**YNR061C (Uncharacterized vacuolar membrane protein YNR061C) in Saccharomyces cerevisiae**

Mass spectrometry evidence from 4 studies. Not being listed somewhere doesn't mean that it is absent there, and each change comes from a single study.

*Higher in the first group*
30 min recovery vs YPE growth, wild type — Saccharomyces cerevisiae cells — 5.5× (n=3)
2 h recovery vs YPE growth, wild type — Saccharomyces cerevisiae cells — 6.9× (n=3)

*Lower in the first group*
desiccated and rehydrated soluble fraction vs total lysate — clarified lysate of Saccharomyces cerevisiae BY4742 cells from log-phase culture — 1.8× (n=3)

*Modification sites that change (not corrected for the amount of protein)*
S192 phosphorylation (P53747): nitrogen starvation vs exponential growth, wild type — Saccharomyces cerevisiae wild-type cells grown in synthetic dextrose complete medium — 4.3× lower (n=6)
T197 phosphorylation (P53747): heat shock vs exponential growth, both untreated — Saccharomyces cerevisiae cells grown in SD medium — 4.7× lower (n=3)
T197 phosphorylation (P53747): nitrogen starvation vs exponential growth, wild type — Saccharomyces cerevisiae wild-type cells grown in synthetic dextrose complete medium — 5.3× lower (n=6)